krt19.L, Keratin 19 L homeolog isoform X1 in Xenopus laevis

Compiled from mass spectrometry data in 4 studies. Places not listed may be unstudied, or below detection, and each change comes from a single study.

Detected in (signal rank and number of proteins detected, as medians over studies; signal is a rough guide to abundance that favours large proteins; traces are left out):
- oocytes [rank 980 of 5100 (1 study)]

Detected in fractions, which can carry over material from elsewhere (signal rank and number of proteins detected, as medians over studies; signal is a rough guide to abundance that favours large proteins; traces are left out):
- egg extract, sucrose gradient fraction [rank 25 of 2000 (1 study)]
- egg extract, chromatin [rank 15 of 460 (1 study)]

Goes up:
- Xenopus laevis A6-MCI kidney epithelial cells (inducible Multicilin) | dexamethasone (48 h) vs not induced | 2.2x (n=3)
- Xenopus laevis A6-MCI kidney epithelial cells (inducible Multicilin) | dexamethasone (72 h) vs not induced | 2.3x (n=3)